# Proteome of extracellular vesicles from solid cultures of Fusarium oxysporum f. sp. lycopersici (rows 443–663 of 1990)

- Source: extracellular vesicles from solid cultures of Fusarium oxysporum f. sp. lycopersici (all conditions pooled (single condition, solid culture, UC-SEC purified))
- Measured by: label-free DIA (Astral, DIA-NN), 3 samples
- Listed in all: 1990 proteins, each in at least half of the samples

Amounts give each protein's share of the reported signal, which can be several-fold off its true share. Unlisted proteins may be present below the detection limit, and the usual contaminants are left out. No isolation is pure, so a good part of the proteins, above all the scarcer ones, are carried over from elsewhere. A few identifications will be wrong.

FOTG_10655 (Rhodopsin domain-containing protein) [X0MLJ0]: 0.029%; FOTG_03228 (H/ACA ribonucleoprotein complex subunit 2) [X0M4H7]: 0.029%; FOTG_00248 (Septin-type G domain-containing protein) [X0NTB2]: 0.029%; FOTG_07797 (SH3 domain-containing protein) [X0LW96]: 0.029%; FOTG_04312 (Uncharacterized protein) [X0LWK2]: 0.029%; FOTG_04070 (Adenosylhomocysteinase) [X0LZN3]: 0.029%; FOTG_03240 (Malate dehydrogenase) [X0M4T0]: 0.029%; FOTG_02922 (Osomolarity two-component system, sensor histidine kinase SLN1) [X0MGW9]: 0.028%; FOTG_11033 (1,3-beta-glucan synthase) [X0L5T1]: 0.028%; FOTG_09035 (Amidohydrolase-related domain-containing protein) [X0LRD3]: 0.028%; FOTG_07751 (Acyl-protein thioesterase 1) [X0MXX2]: 0.028%; FOTG_12302 (CNT family concentrative nucleoside transporter) [X0LES9]: 0.028%; FOTG_08776 (PBP domain-containing protein) [X0LD34]: 0.028%; FOTG_09793 (Thioredoxin 1) [X0L9N0]: 0.028%; FOTG_01587 (Polyadenylate-binding protein) [X0M9W7]: 0.028%.
FOTG_00751 (Oxysterol-binding protein-like protein OBPalpha) [X0MES8]: 0.028%; FOTG_13821 (Agglutinin-like protein 2) [X0KWX6]: 0.028%; FOTG_06197 (Histone chaperone) [X0M3H3]: 0.028%; FOTG_07111 (Choline dehydrogenase) [X0LJL1]: 0.028%; FOTG_06468 (Extracellular membrane protein CFEM domain-containing protein) [X0M105]: 0.028%; FOTG_09943 (Eukaryotic translation initiation factor 5A) [X0LMB0]: 0.028%; FOTG_05923 (Enolase) [X0LSE7]: 0.028%; FOTG_01657 (Nuclear transport factor 2) [X0MNR9]: 0.028%; FOTG_05323 (Autophagy-related protein 27) [X0M6T2]: 0.027%; FOTG_09553 (Amine oxidase domain-containing protein) [X0MQI9]: 0.027%; FOTG_06663 (Alcohol dehydrogenase (NADP+)) [X0M1Y0]: 0.027%; FOTG_05270 (cellulase) [X0LT05]: 0.027%; FOTG_06448 (AAA+ ATPase domain-containing protein) [X0M0J9]: 0.027%; FOTG_14912 (Chorismate mutase domain-containing protein) [X0KT51]: 0.027%; FOTG_09338 (Coatomer subunit gamma) [X0LQL6]: 0.027%.
FOTG_04503 (Hemerythrin-like domain-containing protein) [X0MB08]: 0.027%; HCR1 (Eukaryotic translation initiation factor 3 subunit J) [X0M5M6]: 0.027%; FOTG_01806 (V-type proton ATPase subunit E) [X0MPI6]: 0.027%; FOTG_06578 (Alkaline phosphatase) [X0LML5]: 0.027%; FOTG_07351 (Protein transporter SEC61 subunit alpha) [X0LK74]: 0.026%; FOTG_09649 (Aggrecan core protein) [X0LAS7]: 0.026%; FOTG_00335 (H/ACA ribonucleoprotein complex subunit CBF5) [X0MCP1]: 0.026%; FOTG_15689 (Linalool dehydratase/isomerase domain-containing protein) [X0KQX3]: 0.026%; FOTG_00811 (ATP-dependent RNA helicase DED1) [X0NV37]: 0.026%; FOTG_02934 (V-type proton ATPase proteolipid subunit) [X0M352]: 0.026%; FOTG_00572 (MKT1 protein) [X0MRX8]: 0.026%; FOTG_10040 (Malate dehydrogenase) [X0LMP4]: 0.026%; FOTG_00118 (GTP-binding protein rhb1) [X0NSZ7]: 0.026%; FOTG_09032 (Sulfite reductase (Ferredoxin)) [X0LQU3]: 0.026%; FOTG_06022 (Calnexin) [X0LNW1]: 0.026%.
FOTG_04334 (Enoyl reductase) [X0MAF4]: 0.026%; FOTG_00124 (Nucleosome assembly protein 1-like 1) [X0MPX2]: 0.026%; FOTG_05543 (ER-derived vesicles protein ERV14) [X0LU80]: 0.026%; FOTG_01418 (Transaldolase) [X0MMJ5]: 0.026%; FOTG_07500 (Vacuolar protein sorting-associated protein 74) [X0MZC7]: 0.026%; FOTG_04166 (UDP-glucose 4-epimerase) [X0M013]: 0.026%; FOTG_07485 (Translation initiation factor eIF2B subunit epsilon) [X0LIC3]: 0.026%; FOTG_10073 (Apple domain-containing protein) [X0MNF5]: 0.026%; FOTG_11076 (Sterol 24-C-methyltransferase) [X0LIE6]: 0.025%; FOTG_07975 (ATP synthase subunit beta) [X0LUS5]: 0.025%; FOTG_02427 (Septin-type G domain-containing protein) [X0M724]: 0.025%; FOTG_00524 (Splicing factor 3B subunit 1 domain-containing protein) [X0MDV1]: 0.025%; FOTG_00637 (glycine--tRNA ligase) [X0MS48]: 0.025%; FOTG_07622 (Cofilin) [X0LIY9]: 0.025%; FOTG_00788 (DnaJ like subfamily A member 2) [X0MF24]: 0.025%.
FOTG_11079 (DnaJ like subfamily C member 2) [X0LIU3]: 0.025%; FOTG_07047 (Structural maintenance of chromosomes protein) [X0M0J3]: 0.025%; FOTG_10989 (UNC93-like protein) [X0LJE6]: 0.025%; FOTG_04849 (Translocation protein SEC62) [X0LUY9]: 0.025%; FOTG_00092 (glycerophosphodiester phosphodiesterase) [X0MPR5]: 0.025%; FOTG_00765 (Tyrosine 3-monooxygenase/tryptophan 5-monooxygenase activation protein) [X0MTB2]: 0.025%; FOTG_09288 (Protein transporter Sec61 subunit gamma) [X0LQZ1]: 0.025%; FOTG_14307 (Alpha-L-arabinofuranosidase) [X0KV12]: 0.024%; FOTG_04863 (Rab GDP dissociation inhibitor) [X0LV13]: 0.024%; SEY1 (Protein SEY1) [X0M3U0]: 0.024%; FOTG_15940 (Alpha-glucosidase) [X0KPZ5]: 0.024%; FOTG_04516 (26S proteasome regulatory subunit rpn11) [X0LXG9]: 0.024%; FOTG_11458 (L-amino-acid oxidase) [X0LHD7]: 0.024%; FOTG_00354 (40S ribosomal protein S29) [X0MCR2]: 0.024%; FOTG_12660 (Nucleotide-diphospho-sugar transferase domain-containing protein) [X0LE81]: 0.024%.
FOTG_02785 (inositol-3-phosphate synthase) [X0MGC6]: 0.024%; FOTG_01308 (BTB domain-containing protein) [X0M8A6]: 0.024%; FOTG_06268 (V-type proton ATPase subunit a) [X0LQ51]: 0.024%; FOTG_05300 (Actin-related protein 2/3 complex subunit 3) [X0LSU8]: 0.024%; FOTG_02714 (TOG domain-containing protein) [X0M214]: 0.024%; FOTG_13400 (Neutral ceramidase) [X0LBJ8]: 0.024%; FOTG_11577 (Phosphate transporter) [X0L3E4]: 0.023%; FOTG_07740 (40S ribosomal protein S27) [X0MXV5]: 0.023%; FOTG_05665 (PUM-HD domain-containing protein) [X0M487]: 0.023%; FOTG_02285 (Glutathione peroxidase) [X0M646]: 0.023%; FOTG_04088 (Proteasome subunit beta) [X0LZQ6]: 0.023%; TIF6 (Eukaryotic translation initiation factor 6) [X0LY51]: 0.023%; FOTG_04800 (Translation initiation factor 2 subunit 1) [X0M8E6]: 0.023%; FOTG_05945 (ATP phosphoribosyltransferase) [X0M665]: 0.023%; FOTG_10024 (Clathrin light chain) [X0LMM5]: 0.023%.
FOTG_06637 (serine--tRNA ligase) [X0M1U8]: 0.023%; FOTG_15435 (Glucose-methanol-choline oxidoreductase N-terminal domain-containing protein) [X0M6F4]: 0.023%; FOTG_03277 (Isocitrate dehydrogenase) [X0M4P0]: 0.023%; FOTG_06773 (Aspartate aminotransferase) [X0N1G6]: 0.023%; FOTG_12209 (ATPase) [X0L1N1]: 0.023%; FOTG_09312 (Ras-like C3 botulinum toxin substrate 1) [X0MSW3]: 0.023%; FOTG_11627 (thioredoxin-dependent peroxiredoxin) [X0L3J4]: 0.023%; FOTG_06599 (Acetyltransferase component of pyruvate dehydrogenase complex) [X0LMZ3]: 0.023%; FOTG_04510 (MARVEL domain-containing protein) [X0ND62]: 0.023%; FOTG_05722 (Cystathionine gamma-lyase) [X0M4Y1]: 0.023%; FOTG_06770 (Tryptophan synthase) [X0LZ21]: 0.023%; FOTG_05827 (Ribosome maturation protein SDO1/SBDS N-terminal domain-containing protein) [X0M5E4]: 0.023%; FOTG_03033 (Endoplasmic reticulum vesicle protein 25) [X0MHJ2]: 0.023%; FOTG_00846 (ATP-binding cassette, subfamily B (MDR/TAP), member 1) [X0NV65]: 0.023%; FOTG_08127 (pectinesterase) [X0LH37]: 0.022%.
FOTG_04524 (MUC1 Extracellular alpha-1,4-glucan glucosidase) [X0LXI5]: 0.022%; FOTG_04702 (Uncharacterized protein) [X0M7Z7]: 0.022%; FOTG_02418 (Peptidyl-tRNA hydrolase) [X0NMS4]: 0.022%; FOTG_11271 (Uncharacterized protein) [X0L4Y8]: 0.022%; FOTG_03908 (Hsp98-like protein) [X0MBY3]: 0.022%; FOTG_01186 (Meiotically up-regulated gene 157 protein) [X0ML80]: 0.022%; FOTG_03066 (ML-like domain-containing protein) [X0M3T5]: 0.022%; FOTG_07196 (FAD-binding PCMH-type domain-containing protein) [X0LY65]: 0.022%; FOTG_17904 (Uracil permease) [X0KJF3]: 0.022%; FOTG_00912 (STE/STE7/MKK protein kinase) [X0MFU0]: 0.022%; FOTG_10297 (sphingolipid C(9)-methyltransferase) [X0L870]: 0.022%; FOTG_04117 (A.thaliana hyp1 protein) [X0MDF3]: 0.022%; FOTG_08572 (Tubulin beta chain) [X0LU69]: 0.022%; FOTG_06523 (Guanine nucleotide-binding protein subunit beta) [X0LMJ1]: 0.022%; FOTG_09129 (Malate dehydrogenase) [X0LCR9]: 0.022%.
FOTG_02642 (Uracil catabolism protein 4) [X0NNK7]: 0.022%; FOTG_03224 (Translation initiation factor eIF2B subunit beta) [X0M4H2]: 0.022%; FOTG_09477 (Histone deacetylase interacting domain-containing protein) [X0LBG2]: 0.022%; FOTG_06131 (Tubulin alpha chain) [X0LPC0]: 0.022%; FOTG_11886 (Glutathione hydrolase) [X0LGA1]: 0.022%; FOTG_14056 (Mannan endo-1,6-alpha-mannosidase) [X0L9U4]: 0.022%; FOTG_02935 (13 kDa ribonucleoprotein-associated protein) [X0NJ94]: 0.022%; FOTG_08597 (SHSP domain-containing protein) [X0LSQ8]: 0.022%; FOTG_01482 (Ribosomal protein L37) [X0NQ97]: 0.022%; FOTG_03253 (Chitin synthase) [X0M4K7]: 0.022%; FOTG_04060 (50S ribosomal protein LP2) [X0MCT9]: 0.022%; FOTG_03237 (Mitogen-activated protein kinase) [X0M4I9]: 0.022%; FOTG_08222 (NmrA-like domain-containing protein) [X0LU45]: 0.022%; FOTG_05747 (Proteasome subunit beta) [X0LR54]: 0.022%; FOTG_10411 (ADP-ribosylation factor 6) [X0L7N9]: 0.022%.
FOTG_06866 (Mid2 domain-containing protein) [X0LKZ8]: 0.021%; FOTG_06912 (Ribose-phosphate pyrophosphokinase) [X0LKZ2]: 0.021%; FOTG_02251 (RuvB-like helicase) [X0NLX8]: 0.021%; FOTG_12997 (GTP-binding protein RHO3) [X0KZK1]: 0.021%; FOTG_04919 (Ubiquitin carrier protein) [X0M936]: 0.021%; FOTG_09933 (chitin synthase) [X0L8I5]: 0.021%; FOTG_04704 (Transmembrane 9 superfamily member) [X0LUE0]: 0.021%; FOTG_16154 (Apple domain-containing protein) [X0L3D6]: 0.021%; FOTG_06858 (Histone H1) [X0LKY6]: 0.021%; FOTG_09929 (Acid phosphatase) [X0L8V7]: 0.021%; FOTG_09870 (Obg-like ATPase 1) [X0L9R3]: 0.021%; FOTG_02553 (CRAL-TRIO domain-containing protein) [X0NND8]: 0.021%; FOTG_06997 (V-type proton ATPase subunit) [X0M005]: 0.021%; FOTG_04317 (Aldehyde dehydrogenase) [X0NCB6]: 0.021%; FOTG_03971 (Smr domain-containing protein) [X0MCN9]: 0.021%.
FOTG_04043 (Cytochrome b561 domain-containing protein) [X0LZ70]: 0.021%; FOTG_06306 (Integral membrane protein) [X0LQA5]: 0.021%; FOTG_07729 (Proteasome activator subunit 4) [X0MXT7]: 0.021%; FOTG_03817 (Membrane protein PTM1) [X0NE28]: 0.021%; FOTG_05302 (tRNA (adenine(58)-N(1))-methyltransferase non-catalytic subunit TRM6) [X0M6Q9]: 0.021%; FOTG_06934 (alcohol dehydrogenase) [X0LL20]: 0.021%; FOTG_07862 (SH3 domain-containing protein) [X0LW58]: 0.021%; FOTG_18010 (Iron transport multicopper oxidase FET3) [X0KXM9]: 0.021%; FOTG_03561 (Activator of Hsp90 ATPase AHSA1-like N-terminal domain-containing protein) [X0MEV9]: 0.021%; FOTG_15074 (ATPase) [X0KST2]: 0.021%; FOTG_07832 (26S proteasome regulatory subunit RPN1) [X0LHG3]: 0.021%; FOTG_01122 (Small COPII coat GTPase SAR1) [X0MUK8]: 0.021%; FOTG_10864 (Apple domain-containing protein) [X0MLD1]: 0.021%; FOTG_13348 (Amino acid permease/ SLC12A domain-containing protein) [X0LC25]: 0.021%; FOTG_18467 (N1-acetylpolyamine oxidase) [X0KHU0]: 0.021%.
FOTG_10010 (Signal recognition particle subunit SRP72) [X0L8Y1]: 0.021%; FOTG_00515 (Small-subunit processome Utp12 domain-containing protein) [X0MS70]: 0.021%; FOTG_11023 (Chitin synthase regulatory factor 4) [X0MKV0]: 0.02%; FOTG_04274 (non-chaperonin molecular chaperone ATPase) [X0M9I7]: 0.02%; FOTG_00296 (Ribosomal protein L5 C-terminal domain-containing protein) [X0MQH8]: 0.02%; FOTG_10103 (V-type proton ATPase subunit G) [X0LM76]: 0.02%; FOTG_09918 (Glycolipid transfer protein domain-containing protein) [X0LMI5]: 0.02%; FOTG_02263 (guanosine-diphosphatase) [X0MJC1]: 0.02%; FOTG_08726 (Elongation factor 1-beta) [X0LTA2]: 0.02%; FOTG_10869 (Antifungal defensin) [X0MLD4]: 0.02%; FOTG_06427 (Dolichol-phosphate mannosyltransferase subunit 1) [X0N2X4]: 0.02%; FOTG_00716 (Endo-1,3(4)-beta-glucanase) [X0MEQ9]: 0.02%; FOTG_00982 (Serine/threonine-protein phosphatase) [X0MFZ4]: 0.02%; FOTG_09208 (GAT domain-containing protein) [X0LBN4]: 0.02%; FOTG_01945 (Protein EFR3) [X0MPE2]: 0.02%.
FOTG_02245 (Orotidine 5'-phosphate decarboxylase) [X0MJQ3]: 0.02%; FOTG_03585 (Calcium-transporting ATPase) [X0M118]: 0.02%; FOTG_02669 (Coatomer subunit beta') [X0M7Y0]: 0.02%; FOTG_00006 (Apple domain-containing protein) [X0MQ25]: 0.02%; FOTG_08483 (Cystathionine beta-synthase) [X0LTU3]: 0.02%; FOTG_00638 (non-specific serine/threonine protein kinase) [X0MSM7]: 0.02%; FOTG_18375 (Uncharacterized protein) [X0LXG2]: 0.02%; FOTG_08089 (Urease accessory protein) [X0LGX6]: 0.02%; FOTG_09411 (Metallo-beta-lactamase domain-containing protein) [X0LB90]: 0.02%; FOTG_06365 (Signal peptidase complex catalytic subunit SEC11) [X0LM04]: 0.02%; FOTG_01410 (non-specific serine/threonine protein kinase) [X0M932]: 0.019%; FOTG_00614 (K Homology domain-containing protein) [X0MS23]: 0.019%; FOTG_11025 (Coatomer subunit alpha) [X0LJ42]: 0.019%; FOTG_05614 (ATP synthase subunit alpha) [X0LQF3]: 0.019%; FOTG_11316 (Uncharacterized protein) [X0L4A3]: 0.019%.
FOTG_04418 (CAMK/CAMKL/KIN4 protein kinase) [X0LWN8]: 0.019%; FOTG_01479 (Major facilitator superfamily (MFS) profile domain-containing protein) [X0MMW3]: 0.019%; FOTG_04961 (3-phytase) [X0M984]: 0.019%; FOTG_00642 (Methionyl aminopeptidase) [X0NUG3]: 0.019%; FOTG_05616 (Small nuclear ribonucleoprotein B and B) [X0M3X7]: 0.019%; FOTG_12741 (SCP domain-containing protein) [X0MFF3]: 0.019%; FOTG_02938 (transketolase) [X0M3E8]: 0.019%; FOTG_09425 (Dipeptidyl-peptidase III) [X0LAY3]: 0.019%; FOTG_05680 (PhoD-like phosphatase domain-containing protein) [X0LQS4]: 0.019%; FOTG_10168 (Histone H2A/H2B/H3 domain-containing protein) [X0LMF8]: 0.019%; FOTG_17905 (Purple acid phosphatase) [X0LYW3]: 0.019%; FOTG_06175 (proteasome endopeptidase complex) [X0N5F6]: 0.019%; FOTG_02961 (1,3-beta-glucanosyltransferase) [X0MGP4]: 0.019%; FOTG_04852 (Protein disulfide-isomerase) [X0M8M4]: 0.019%; FOTG_00864 (Helicase mot1) [X0MTX4]: 0.019%.
FOTG_09051 (Uncharacterized protein) [X0LCQ8]: 0.019%; FOTG_06653 (AA1-like domain-containing protein) [X0LMZ6]: 0.019%; FOTG_02336 (3-isopropylmalate dehydrogenase) [X0MJP9]: 0.019%; FOTG_15984 (PA14 domain-containing protein) [X0L3P0]: 0.019%; FOTG_04763 (proline--tRNA ligase) [X0M7T0]: 0.019%; FOTG_07872 (Methyltransferase) [X0LHX3]: 0.019%; FOTG_09941 (Protein YIP) [X0LML9]: 0.019%; FOTG_05532 (peptidylprolyl isomerase) [X0LTV0]: 0.018%; FOTG_09157 (L-type lectin-like domain-containing protein) [X0LD00]: 0.018%; FOTG_02546 (TATA-binding protein interacting (TIP20) domain-containing protein) [X0MKJ1]: 0.018%; FOTG_01042 (Triosephosphate isomerase) [X0NVS6]: 0.018%.